Title: slc25a1b Tricarboxylate transport protein B, mitochondrial, Danio rerio

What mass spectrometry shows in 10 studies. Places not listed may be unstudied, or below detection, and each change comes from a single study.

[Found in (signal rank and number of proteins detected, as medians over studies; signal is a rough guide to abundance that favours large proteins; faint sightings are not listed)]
- liver [rank 550 of 3000 (2 studies, 360 to 750)]
- brain [rank 470 of 800 (1 study)]
- larva [rank 1400 of 6000 (1 study)]
- larval trunk [rank 1400 of 5700 (1 study)]
- PAC2 cells [rank 1500 of 6400 (1 study)]
- gastrointestinal tract [rank 840 of 1700 (1 study)]
- retina [rank 900 of 1300 (1 study)]
- embryo [rank 3400 of 7700 (1 study)]
- atrium [rank 2800 of 5300 (1 study)]